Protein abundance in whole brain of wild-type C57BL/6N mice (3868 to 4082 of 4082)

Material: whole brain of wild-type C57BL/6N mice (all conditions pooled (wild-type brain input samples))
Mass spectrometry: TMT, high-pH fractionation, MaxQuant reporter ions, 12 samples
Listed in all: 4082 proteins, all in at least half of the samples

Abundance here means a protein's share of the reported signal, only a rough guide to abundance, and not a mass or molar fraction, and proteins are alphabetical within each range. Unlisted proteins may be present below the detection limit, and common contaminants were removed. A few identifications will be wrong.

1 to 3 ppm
gene	name
4933434E20Rik	Protein C1orf43 homolog
Agap1	Arf-GAP with GTPase, ANK repeat and PH domain-containing protein 1
Ankrd13a	Ankyrin repeat domain-containing protein 13A
Ankrd46	Ankyrin repeat domain-containing protein 46
Arpp21	cAMP-regulated phosphoprotein 21
B9d1	B9 domain-containing protein 1
Cacna1a	Voltage-dependent P/Q-type calcium channel subunit alpha-1A
Cacnb3	Voltage-dependent L-type calcium channel subunit beta-3
Cand2	Cullin-associated NEDD8-dissociated protein 2
Ccdc85b	Coiled-coil domain-containing protein 85B
Chd2	Chromodomain-helicase-DNA-binding protein 2
Cibar1	CBY1-interacting BAR domain-containing protein 1
Cog1	Conserved oligomeric Golgi complex subunit 1
Daam1	Disheveled-associated activator of morphogenesis 1
Ecsit	Evolutionarily conserved signaling intermediate in Toll pathway, mitochondrial
Egln1	Egl nine homolog 1
Evl	Ena/VASP-like protein
Fam3c	Protein FAM3C
Fkbp11	Peptidyl-prolyl cis-trans isomerase FKBP11
Glmn	Glomulin
Gpc5	Glypican-5
Itch	E3 ubiquitin-protein ligase Itchy
Kcnma1	Calcium-activated potassium channel subunit alpha-1
Kiaa1549	UPF0606 protein KIAA1549
Kpna2	Importin subunit alpha-1
Lama1	Laminin subunit alpha-1
Lama5	Laminin subunit alpha-5
Lipa	Lysosomal acid lipase/cholesteryl ester hydrolase
Maz	Myc-associated zinc finger protein
Micall2	MICAL-like protein 2
Mthfs	5-formyltetrahydrofolate cyclo-ligase
Ndufb2	NADH dehydrogenase [ubiquinone] 1 beta subcomplex subunit 2, mitochondrial
Nhsl2	NHS-like protein 2
Otud7b	OTU domain-containing protein 7B
Pde4d	3',5'-cyclic-AMP phosphodiesterase 4D
Pkp2	Plakophilin-2
Ppfia2	Liprin-alpha-2
Ppp2r5c	Serine/threonine-protein phosphatase 2A 56 kDa regulatory subunit gamma isoform
Psme3ip1	PSME3-interacting protein
Qtrt2	Queuine tRNA-ribosyltransferase accessory subunit 2
Raver1	Ribonucleoprotein PTB-binding 1
Sez6l2	Seizure 6-like protein 2
Srpra	Signal recognition particle receptor subunit alpha
Srsf10	Serine/arginine-rich splicing factor 10
Stk11	Serine/threonine-protein kinase STK11
Stxbp2	Syntaxin-binding protein 2
Thoc2	THO complex subunit 2
Trrap	Transformation/transcription domain-associated protein
Ttc21b/Ttc21a	Tetratricopeptide repeat protein 21B
Tusc2	Tumor suppressor candidate 2
Uaca	Uveal autoantigen with coiled-coil domains and ankyrin repeats
Ube2f	NEDD8-conjugating enzyme UBE2F
Ube4a	Ubiquitin conjugation factor E4 A
Ubxn2b	UBX domain-containing protein 2B
Ubxn4	UBX domain-containing protein 4
Unc13a	Protein unc-13 homolog A
Usp11	Ubiquitin carboxyl-terminal hydrolase 11
Vps37a	Vacuolar protein sorting-associated protein 37A
Vps37c	Vacuolar protein sorting-associated protein 37C

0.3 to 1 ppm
gene name	description
1700025G04Rik	Uncharacterized protein C1orf21 homolog
Aarsd1	Alanyl-tRNA editing protein Aarsd1
Abcb11/Abcb4/Abcb1a/…	Bile salt export pump
Acss1	Acetyl-coenzyme A synthetase 2-like, mitochondrial
Adam11	Disintegrin and metalloproteinase domain-containing protein 11
Ankrd50	Ankyrin repeat domain 50
Ano8	Anoctamin-8
Apoc3	Apolipoprotein C-III
Arid1a	AT-rich interactive domain-containing protein 1A
Arid1b	AT-rich interactive domain-containing protein 1B
Arsk	Arylsulfatase K
Atrn	Attractin
Avl9	Late secretory pathway protein AVL9 homolog
Babam1	BRISC and BRCA1-A complex member 1
Bcas3	BCAS3 microtubule associated cell migration factor
Cadps2	Calcium-dependent secretion activator 2
Cc2d1b	Coiled-coil and C2 domain-containing protein 1B
Ccdc43	Coiled-coil domain-containing protein 43
Ccdc91	Coiled-coil domain-containing protein 91
Ccdc92	Coiled-coil domain-containing protein 92
Cldn11	Claudin-11
Cnpy4	Protein canopy homolog 4
Coq6	Ubiquinone biosynthesis monooxygenase COQ6, mitochondrial
Coq8a	Atypical kinase COQ8A, mitochondrial
Crtc1	CREB-regulated transcription coactivator 1
Cul2	Cullin-2
Cwc27	Spliceosome-associated protein CWC27 homolog
Cwf19l1	CWF19-like protein 1
Cyp4v2	Cytochrome P450 4V2
Ddx23	Probable ATP-dependent RNA helicase DDX23
Efnb3	Ephrin-B3
Eml4	Echinoderm microtubule-associated protein-like 4
Erbin	Erbin
Fah	Fumarylacetoacetase
Fam13c/Fam13a/Fam13b	Protein FAM13C
Fcsk	L-fucose kinase
Fuca2	Plasma alpha-L-fucosidase
Gng4	Guanine nucleotide-binding protein G(I)/G(S)/G(O) subunit gamma-4
Hectd4	HECT domain E3 ubiquitin protein ligase 4
Impact	Protein IMPACT
Inpp5b	Type II inositol 1,4,5-trisphosphate 5-phosphatase
Ipo11	Importin-11
Iqcb1	IQ calmodulin-binding motif-containing protein 1
Krr1	KRR1 small subunit processome component homolog
L3hypdh	Trans-L-3-hydroxyproline dehydratase
Ldhd	Probable D-lactate dehydrogenase, mitochondrial
Lhpp	Phospholysine phosphohistidine inorganic pyrophosphate phosphatase
Lmo7	LIM domain only 7
Lpcat1	Lysophosphatidylcholine acyltransferase 1
Lpin2	Phosphatidate phosphatase LPIN2
Man1b1	Endoplasmic reticulum mannosyl-oligosaccharide 1,2-alpha-mannosidase
Mpi	Mannose-6-phosphate isomerase
Mrpl44	Large ribosomal subunit protein mL44
Msh2	DNA mismatch repair protein Msh2
Mtrfr	Mitochondrial translation release factor in rescue
Mttp	Microsomal triglyceride transfer protein large subunit
Mvb12b	Multivesicular body subunit 12B
Ncbp1	Nuclear cap-binding protein subunit 1
Necap2	Adaptin ear-binding coat-associated protein 2
Nell2	Protein kinase C-binding protein NELL2
Notch2	Neurogenic locus notch homolog protein 2
Nova1	RNA-binding protein Nova-1
Nsun2	RNA cytosine C(5)-methyltransferase NSUN2
Nsun6	tRNA (cytosine(72)-C(5))-methyltransferase NSUN6
Nup43	Nucleoporin Nup43
Pcdh9	Protocadherin 9
Pcna	Proliferating cell nuclear antigen
Pgghg	Protein-glucosylgalactosylhydroxylysine glucosidase
Plch2/Plch1	1-phosphatidylinositol 4,5-bisphosphate phosphodiesterase eta-2
Pnkd	Probable thioesterase PNKD
Polr2m	Polymerase (RNA) II (DNA directed) polypeptide M
Ppig	Peptidyl-prolyl cis-trans isomerase G
Ppox	Protoporphyrinogen oxidase
Ppp4r1	Serine/threonine-protein phosphatase 4 regulatory subunit 1
Prodh	Proline dehydrogenase 1, mitochondrial
Prpf3	U4/U6 small nuclear ribonucleoprotein Prp3
Prpf31	U4/U6 small nuclear ribonucleoprotein Prp31
Ptbp2	Polypyrimidine tract-binding protein 2
Ptprg	Receptor-type tyrosine-protein phosphatase gamma
Rexo4	RNA exonuclease 4
Rgs14	Regulator of G-protein signaling 14
Rpl35a	Large ribosomal subunit protein eL33
Sardh	Sarcosine dehydrogenase, mitochondrial
Sart1	U4/U6.U5 tri-snRNP-associated protein 1
Sco2	Protein SCO2 homolog, mitochondrial
Sdcbp	Syntenin-1
Sec63	Translocation protein SEC63 homolog
Siglec1	Sialoadhesin
Slain1	SLAIN motif-containing protein 1
Slc25a51	Mitochondrial nicotinamide adenine dinucleotide transporter SLC25A51
Slc43a2	Large neutral amino acids transporter small subunit 4
Smpd4	Sphingomyelin phosphodiesterase 4
Spg21	Maspardin
Spry2	Protein sprouty homolog 2
Supt5h	Transcription elongation factor SPT5
Tacc1	Transforming acidic coiled-coil-containing protein 1
Tamm41	Phosphatidate cytidylyltransferase, mitochondrial
Tdrd7	Tudor domain-containing protein 7
Thoc5	THO complex subunit 5 homolog
Tnrc6b	Trinucleotide repeat-containing gene 6B protein
Trip4	Activating signal cointegrator 1
Trmt61a	tRNA (adenine(58)-N(1))-methyltransferase catalytic subunit TRMT61A
Ttpal	Alpha-tocopherol transfer protein-like
Ubac1	Ubiquitin-associated domain-containing protein 1
Ubqln4	Ubiquilin-4
Vps37b	Vacuolar protein sorting-associated protein 37B
Wrnip1	ATPase WRNIP1
Wtap	Pre-mRNA-splicing regulator WTAP
Zng1	Zinc-regulated GTPase metalloprotein activator 1

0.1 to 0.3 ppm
gene	description
Becn1	Beclin-1
Cc2d1a	Coiled-coil and C2 domain-containing protein 1A
Cnot10	CCR4-NOT transcription complex subunit 10
Crppa	D-ribitol-5-phosphate cytidylyltransferase
Ctbp2	C-terminal-binding protein 2
Dagla	Diacylglycerol lipase-alpha
Ddhd2	Triacylglycerol hydrolase DDHD2
Dmxl1	DmX-like protein 1
Dnajb5	DnaJ homolog subfamily B member 5
Dynlt3	Dynein light chain Tctex-type 3
Faah	Fatty-acid amide hydrolase 1
Fen1	Flap endonuclease 1
Gabbr2	Gamma-aminobutyric acid type B receptor subunit 2
Gsdme	Gasdermin-E
Hecw2	E3 ubiquitin-protein ligase HECW2
Iqgap2	Ras GTPase-activating-like protein IQGAP2
Kalrn	Kalirin
Larp7	La-related protein 7
Lemd3	Inner nuclear membrane protein Man1
Lypla1	Acyl-protein thioesterase 1
Pafah2	Platelet-activating factor acetylhydrolase 2, cytoplasmic
Pcmtd1	Protein-L-isoaspartate O-methyltransferase domain-containing protein 1
Pld2	Phospholipase D2
Polr2d	DNA-directed RNA polymerase II subunit RPB4
Rhot2	Mitochondrial Rho GTPase 2
Ring1	E3 ubiquitin-protein ligase RING1
Secisbp2l	Selenocysteine insertion sequence-binding protein 2-like
Sgsh	Heparan N-sulfatase
Slc25a10	Mitochondrial dicarboxylate carrier
Slc4a10	Sodium-driven chloride bicarbonate exchanger
Srp9	Signal recognition particle 9 kDa protein
Surf4	Surfeit locus protein 4
Tanc2	Protein TANC2
Ugt1a6	UDP-glucuronosyltransferase 1A6
Xpot	Exportin-T
Zzef1	Zinc finger ZZ-type and EF-hand domain-containing protein 1

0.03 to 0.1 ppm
gene name	protein
Cntn2	Contactin-2
Cog3	Conserved oligomeric Golgi complex subunit 3
Gca	Grancalcin
Mta2	Metastasis-associated protein MTA2
Pgs1	CDP-diacylglycerol--glycerol-3-phosphate 3-phosphatidyltransferase, mitochondrial
Polr2i	DNA-directed RNA polymerase II subunit RPB9
Prcp	Lysosomal Pro-X carboxypeptidase
Smpd2	Sphingomyelin phosphodiesterase 2
Sorcs2	VPS10 domain-containing receptor SorCS2
Vma22	Vacuolar ATPase assembly protein VMA22

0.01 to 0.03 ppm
gene name	description
Coasy	Bifunctional coenzyme A synthase